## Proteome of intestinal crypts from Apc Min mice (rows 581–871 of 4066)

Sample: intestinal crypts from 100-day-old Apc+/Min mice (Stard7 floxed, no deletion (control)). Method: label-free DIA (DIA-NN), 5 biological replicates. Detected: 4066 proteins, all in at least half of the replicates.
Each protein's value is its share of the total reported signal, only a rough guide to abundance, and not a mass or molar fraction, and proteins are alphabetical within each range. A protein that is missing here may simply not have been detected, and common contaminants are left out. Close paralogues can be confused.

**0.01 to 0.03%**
* Costars family protein ABRACL (Abracl)
* 3-ketoacyl-CoA thiolase A, peroxisomal (Acaa1a)
* Isobutyryl-CoA dehydrogenase, mitochondrial (Acad8)
* Medium-chain specific acyl-CoA dehydrogenase, mitochondrial (Acadm)
* Short-chain specific acyl-CoA dehydrogenase, mitochondrial (Acads)
* Very long-chain specific acyl-CoA dehydrogenase, mitochondrial (Acadvl)
* Peroxisomal succinyl-coenzyme A thioesterase (Acot4/Acot2)
* Alcohol dehydrogenase 1 (Adh1)
* Afadin (Afdn)
* AHNAK nucleoprotein (desmoyokin) (Ahnak)
* Apoptosis-inducing factor 1, mitochondrial (Aifm1)
* Aminoacyl tRNA synthase complex-interacting multifunctional protein 1 (Aimp1)
* 3-alpha-hydroxysteroid dehydrogenase type 1 (Akr1c14)
* Aldo-keto reductase family 1, member C19 (Akr1c19)
* Methylmalonate-semialdehyde/malonate-semialdehyde dehydrogenase [acylating], mitochondrial (Aldh6a1)
* Angiogenin-4 (Ang4)
* Annexin A1 (Anxa1)
* Apolipoprotein E (Apoe)
* Amyloid-beta precursor protein (App)
* Adenine phosphoribosyltransferase (Aprt)
* ADP-ribosylation factor GTPase-activating protein 3 (Arfgap3)
* Rho GTPase-activating protein 17 (Arhgap17)
* Rho GDP-dissociation inhibitor 1 (Arhgdia)
* Actin-related protein 2/3 complex subunit 2 (Arpc2)
* ATPase family AAA domain-containing protein 3A (Atad3a)
* Bifunctional purine biosynthesis protein ATIC (Atic)
* V-type proton ATPase catalytic subunit A (Atp6v1a)
* V-type proton ATPase subunit B, brain isoform (Atp6v1b2)
* Large proline-rich protein BAG6 (Bag6)
* D-beta-hydroxybutyrate dehydrogenase, mitochondrial (Bdh1)
* BolA-like protein 2 (Bola2)
* Transcription factor BTF3 (Btf3)
* Transcription factor BTF3 homolog 4 (Btf3l4)
* Calcyclin-binding protein (Cacybp)
* Cullin-associated NEDD8-dissociated protein 1 (Cand1)
* Adenylyl cyclase-associated protein 1 (Cap1)
* Calpain-2 catalytic subunit (Capn2)
* F-actin-capping protein subunit alpha-1 (Capza1)
* F-actin-capping protein subunit alpha-2 (Capza2)
* Caveolae-associated protein 1 (Cavin1)
* T-complex protein 1 subunit zeta (Cct6a)
* Cadherin-1 (Cdh1)
* CDGSH iron-sulfur domain-containing protein 3, mitochondrial (Cisd3)
* Cytoskeleton-associated protein 4 (Ckap4)
* CAP-Gly domain-containing linker protein 1 (Clip1)
* Clathrin light chain B (Cltb)
* Citramalyl-CoA lyase, mitochondrial (Clybl)
* N-acylneuraminate cytidylyltransferase (Cmas)
* COX assembly mitochondrial protein homolog (Cmc1)
* Protein canopy homolog 2 (Cnpy2)
* Contactin-associated protein-like 4 (Cntnap4)
* Coatomer subunit beta' (Copb2)
* Coatomer subunit gamma-1 (Copg1)
* Coronin-1A (Coro1a)
* Coronin-7 (Coro7)
* Cytochrome c oxidase subunit 5B, mitochondrial (Cox5b)
* Carboxypeptidase Q (Cpq)
* Carnitine O-palmitoyltransferase 1, liver isoform (Cpt1a)
* Cysteine-rich protein 1 (Crip1)
* Cleavage stimulation factor subunit 2 (Cstf2)
* Catenin delta-1 (Ctnnd1)
* Cathepsin D (Ctsd)
* Acyl-CoA-binding protein (Dbi)
* Drebrin-like protein (Dbnl)
* Probable ATP-dependent RNA helicase DDX17 (Ddx17)
* ATP-dependent RNA helicase DDX39A (Ddx39a/Ddx39b)
* ATP-dependent RNA helicase DDX42 (Ddx42)
* Protein DEK (Dek)
* DENN domain-containing protein 4C (Dennd4c)
* Desmin (Des)
* Dehydrogenase/reductase SDR family member 7B (Dhrs7b)
* Dynein axonemal heavy chain 17 (Dnah17)
* Dihydropyrimidinase-related protein 3 (Dpysl3)
* E3 ubiquitin-protein ligase DTX3L (Dtx3l)
* Cytoplasmic dynein 1 heavy chain 1 (Dync1h1)
* Enoyl-CoA hydratase, mitochondrial (Echs1)
* Elongation factor 1-alpha 2 (Eef1a2)
* EH domain-containing protein 2 (Ehd2)
* Eukaryotic translation initiation factor 2 subunit 1 (Eif2s1)
* Eukaryotic translation initiation factor 3 subunit C (Eif3c)
* Eukaryotic initiation factor 4A-III (Eif4a3)
* Eukaryotic translation initiation factor 4H (Eif4h)
* ER membrane protein complex subunit 8 (Emc8)
* Endonuclease domain-containing 1 protein (Endod1)
* Band 4.1-like protein 1 (Epb41l1)
* Bifunctional glutamate/proline--tRNA ligase (Eprs1)
* Epidermal growth factor receptor substrate 15-like 1 (Eps15l1)
* ERO1-like protein alpha (Ero1a)
* Endoplasmic reticulum resident protein 29 (Erp29)
* Electron transfer flavoprotein-ubiquinone oxidoreductase, mitochondrial (Etfdh)
* Fatty acid-binding protein, intestinal (Fabp2)
* Gastrotropin (Fabp6)
* Protein Noxp20 (Fam114a1)
* Protein FAM83H (Fam83h)
* Phenylalanine--tRNA ligase alpha subunit (Farsa)
* Peptidyl-prolyl cis-trans isomerase FKBP4 (Fkbp4)
* Fibronectin (Fn1)
* Far upstream element (FUSE)-binding protein 3 (Fubp3)
* Ras GTPase-activating protein-binding protein 1 (G3bp1)
* UDP-glucose 4-epimerase (Gale)
* Polypeptide N-acetylgalactosaminyltransferase 12 (Galnt12)
* Trifunctional purine biosynthetic protein adenosine-3 (Gart)
* Transcriptional repressor p66 alpha (Gatad2a)
* Glutamyl-tRNA(Gln) amidotransferase subunit C, mitochondrial (Gatc)
* Lysophospholipase D GDPD1 (Gdpd1)
* PDZ domain-containing protein GIPC2 (Gipc2)
* Lactoylglutathione lyase (Glo1)
* Glutaredoxin-related protein 5, mitochondrial (Glrx5)
* Glutamate dehydrogenase 1, mitochondrial (Glud1)
* Guanine nucleotide-binding protein subunit alpha-13 (Gna13)
* Golgin subfamily A member 1 (Golga1)
* Golgi autoantigen, golgin subfamily b, macrogolgin 1 (Golgb1)
* Gasdermin-C2 (Gsdmc2)
* Glutathione S-transferase Mu 2 (Gstm2)
* Trifunctional enzyme subunit alpha, mitochondrial (Hadha)
* 3-hydroxyisobutyryl-CoA hydrolase, mitochondrial (Hibch)
* Hexokinase-1 (Hk1)
* Heterogeneous nuclear ribonucleoprotein A0 (Hnrnpa0)
* Heterogeneous nuclear ribonucleoprotein A/B (Hnrnpab)
* Heterogeneous nuclear ribonucleoprotein U-like protein 2 (Hnrnpul2)
* Peroxisomal multifunctional enzyme type 2 (Hsd17b4)
* Heat shock protein HSP 90-alpha (Hsp90aa1)
* Heat shock 70 kDa protein 1B (Hspa1b/Hspa1a)
* Heat shock 70 kDa protein 4 (Hspa4)
* Heat shock protein beta-1 (Hspb1)
* Heat shock protein 105 kDa (Hsph1)
* Isocitrate dehydrogenase [NADP], mitochondrial (Idh2)
* Isocitrate dehydrogenase (Idh3b)
* Interferon-induced protein with tetratricpeptide repeats 1B-like 1 (Ifit1bl1)
* Immunoglobulin kappa variable 10-96 (Igkv10-96)
* Protein Red (Ik)
* Immunity-related GTPase family Q protein (Irgq)
* IST1 homolog (Ist1)
* Integrin alpha-3 (Itga3)
* Intersectin-1 (Itsn1)
* Isovaleryl-CoA dehydrogenase, mitochondrial (Ivd)
* KH domain-containing, RNA-binding, signal transduction-associated protein 1 (Khdrbs1)
* Kinesin light chain 4 (Klc4)
* Importin subunit beta-1 (Kpnb1)
* Cytosol aminopeptidase (Lap3)
* Mitochondrial proton/calcium exchanger protein (Letm1)
* Galectin-3-binding protein (Lgals3bp)
* Lanosterol synthase (Lss)
* Acyl-protein thioesterase 2 (Lypla2)
* Mesencephalic astrocyte-derived neurotrophic factor (Manf)
* Ensconsin (Map7)
* Methionine adenosyltransferase 2 subunit beta (Mat2b)
* Mast cell protease 1 (Mcpt1)
* Microfibrillar-associated protein 1A (Mfap1a/Mfap1b)
* Malectin (Mlec)
* Corrinoid adenosyltransferase MMAB (Mmab)
* Mitochondrial pyruvate carrier 1 (Mpc1)
* Large ribosomal subunit protein uL14m (Mrpl14)
* Large ribosomal subunit protein uL15m (Mrpl15)
* Large ribosomal subunit protein uL2m (Mrpl2)
* Large ribosomal subunit protein bL21m (Mrpl21)
* Large ribosomal subunit protein bL33m (Mrpl33)
* Large ribosomal subunit protein bL34m (Mrpl34)
* Large ribosomal subunit protein bL35m (Mrpl35)
* Large ribosomal subunit protein mL50 (Mrpl50)
* Small ribosomal subunit protein bS16m (Mrps16)
* Small ribosomal subunit protein mS22 (Mrps22)
* Small ribosomal subunit protein mS23 (Mrps23)
* Small ribosomal subunit protein bS1m (Mrps28)
* Small ribosomal subunit protein mS33 (Mrps33)
* Small ribosomal subunit protein uS5m (Mrps5)
* Small ribosomal subunit protein bS6m (Mrps6)
* Small ribosomal subunit protein uS7m (Mrps7)
* Myosin XVB (Myo15b)
* Unconventional myosin-Ic (Myo1c)
* Nicotinate phosphoribosyltransferase (Naprt)
* NADH dehydrogenase [ubiquinone] 1 alpha subcomplex subunit 12 (Ndufa12)
* NADH dehydrogenase [ubiquinone] 1 alpha subcomplex subunit 6 (Ndufa6)
* NADH dehydrogenase [ubiquinone] 1 alpha subcomplex assembly factor 2 (Ndufaf2)
* NADH dehydrogenase [ubiquinone] 1 beta subcomplex subunit 11, mitochondrial (Ndufb11)
* NADH dehydrogenase [ubiquinone] 1 beta subcomplex subunit 6 (Ndufb6)
* NADH dehydrogenase [ubiquinone] flavoprotein 1, mitochondrial (Ndufv1)
* Normal mucosa of esophagus-specific gene 1 protein (Nmes1)
* Nucleolar protein 4-like (Nol4l)
* Nuclear mitotic apparatus protein 1 (Numa1)
* Protein numb homolog (Numb)
* Nuclear pore complex protein Nup153 (Nup153)
* Nuclear pore glycoprotein p62 (Nup62)
* Nuclear pore complex protein Nup93 (Nup93)
* Serine/threonine-protein kinase OSR1 (Oxsr1)
* Polyadenylate-binding protein (Pabpc4)
* Platelet-activating factor acetylhydrolase IB subunit alpha1 (Pafah1b3)
* Serine/threonine-protein kinase PAK 2 (Pak2)
* Pyruvate carboxylase, mitochondrial (Pc)
* Poly(rC)-binding protein 1 (Pcbp1)
* Propionyl-CoA carboxylase beta chain, mitochondrial (Pccb)
* Proliferating cell nuclear antigen (Pcna)
* Programmed cell death 6-interacting protein (Pdcd6ip)
* Pyruvate dehydrogenase E1 component subunit beta, mitochondrial (Pdhb)
* Protein disulfide-isomerase A6 (Pdia6)
* PDZ and LIM domain protein 3 (Pdlim3)
* PDZ and LIM domain protein 4 (Pdlim4)
* Prefoldin subunit 2 (Pfdn2)
* 6-phosphogluconate dehydrogenase, decarboxylating (Pgd)
* Phosphopentomutase (Pgm2)
* Membrane-associated progesterone receptor component 1 (Pgrmc1)
* PHD finger-like domain-containing protein 5A (Phf5a)
* Cytosolic phospholipase A2 gamma (Pla2g4c)
* Plasminogen receptor (KT) (Plgrkt)
* Polymerase delta-interacting protein 3 (Poldip3)
* Peptidyl-prolyl cis-trans isomerase D (Ppid)
* Protein phosphatase 1 regulatory subunit 12A (Ppp1r12a)
* Protein phosphatase 1 regulatory subunit 1B (Ppp1r1b)
* Peroxiredoxin-4 (Prdx4)
* Protein kinase C alpha type (Prkca)
* U4/U6 small nuclear ribonucleoprotein Prp31 (Prpf31)
* U4/U6 small nuclear ribonucleoprotein Prp4 (Prpf4)
* Proteasome subunit alpha type-2 (Psma2)
* Proteasome subunit beta type-10 (Psmb10)
* 26S proteasome regulatory subunit 6A (Psmc3)
* 26S proteasome regulatory subunit 6B (Psmc4)
* 26S proteasome non-ATPase regulatory subunit 11 (Psmd11)
* 26S proteasome non-ATPase regulatory subunit 4 (Psmd4)
* 26S proteasome non-ATPase regulatory subunit 6 (Psmd6)
* Pyrroline-5-carboxylate reductase 3 (Pycr3)
* Ras-related protein Rab-35 (Rab35)
* Guanine nucleotide exchange factor MSS4 (Rabif)
* Ran-specific GTPase-activating protein (Ranbp1)
* RNA-binding protein 14 (Rbm14)
* Pre-mRNA-splicing factor RBM22 (Rbm22)
* RNA binding motif protein, X-linked-like-1 (Rbmxl1/Rbmx)
* Mitochondrial Rho GTPase 1 (Rhot1)
* RNA-binding protein with serine-rich domain 1 (Rnps1)
* Ribosomal protein eL22-like 1 (Rpl22l1)
* Large ribosomal subunit protein eL37 (Rpl37)
* Large ribosomal subunit protein P2 (Rplp2)
* Small ribosomal subunit protein uS3 (Rps3)
* Ribosomal protein S6 kinase alpha-3 (Rps6ka3)
* Small ribosomal subunit protein eS7 (Rps7)
* Ras-responsive element-binding protein 1 (Rreb1)
* RuvB-like 1 (Ruvbl1)
* Protein transport protein Sec16A (Sec16a)
* Selenide, water dikinase 2 (Sephs2)
* Septin-9 (Septin9)
* Splicing factor 3B subunit 6 (Sf3b6)
* Small glutamine-rich tetratricopeptide repeat-containing protein alpha (Sgta)
* Endophilin-A2 (Sh3gl1)
* Serine hydroxymethyltransferase, cytosolic (Shmt1)
* Serine hydroxymethyltransferase, mitochondrial (Shmt2)
* Solute carrier family 12 member 2 (Slc12a2)
* Amino acid transporter heavy chain SLC3A2 (Slc3a2)
* Small nuclear ribonucleoprotein Sm D3 (Snrpd3)
* SNW domain-containing protein 1 (Snw1)
* Kunitz-type protease inhibitor 1 (Spint1)
* Serine/arginine repetitive matrix protein 2 (Srrm2)
* Stress-induced-phosphoprotein 1 (Stip1)
* Striatin (Strn)
* Syntaxin-7 (Stx7)
* Syntaxin-binding protein 6 (Stxbp6)
* FACT complex subunit SPT16 (Supt16h)
* Transgelin-2 (Tagln2)
* TBC1 domain family member 2A (Tbc1d2)
* Transcription elongation regulator 1 (Tcerg1)
* T-complex protein 1 subunit alpha (Tcp1)
* Mitochondrial import inner membrane translocase subunit Tim8 A (Timm8a1)
* Tight junction protein 2 (Tjp2)
* Transmembrane protein 263 (Tmem263)
* Lamina-associated polypeptide 2, isoforms alpha/zeta (Tmpo)
* Target of Myb1 membrane trafficking protein (Tom1)
* Tumor protein D52 (Tpd52)
* Tropomyosin alpha-1 chain (Tpm1)
* Taperin (Tprn)
* Heat shock protein 75 kDa, mitochondrial (Trap1)
* Cdc42-interacting protein 4 (Trip10)
* Tetraspanin-8 (Tspan8)
* Thiosulfate sulfurtransferase (Tst)
* Tetratricopeptide repeat protein 1 (Ttc1)
* Tubulin alpha-4A chain (Tuba4a/Tuba8)
* SUMO-conjugating enzyme UBC9 (Ube2i)
* Nucleolar transcription factor 1 (Ubtf)
* Ubiquitin carboxyl-terminal hydrolase isozyme L1 (Uchl1)
* UDP-glucose:glycoprotein glucosyltransferase 1 (Uggt1)
* Regulator of nonsense transcripts 1 (Upf1)
* Cytochrome b-c1 complex subunit 2, mitochondrial (Uqcrc2)
* General vesicular transport factor p115 (Uso1)
* Ubiquitin carboxyl-terminal hydrolase 39 (Usp39)
* Vesicle-associated membrane protein-associated protein B (Vapb)
* Transitional endoplasmic reticulum ATPase (Vcp)
* Non-selective voltage-gated ion channel VDAC2 (Vdac2)
* Vacuolar protein sorting-associated protein 4A (Vps4a)
* Vacuolar protein sorting-associated protein 4B (Vps4b)
* Vesicle transport through interaction with t-SNAREs homolog 1A (Vti1a)
* WD repeat-containing protein 1 (Wdr1)
* ATPase WRNIP1 (Wrnip1)
* Zinc finger CCHC domain-containing protein 8 (Zcchc8)
* Zinc finger protein 593 (Znf593)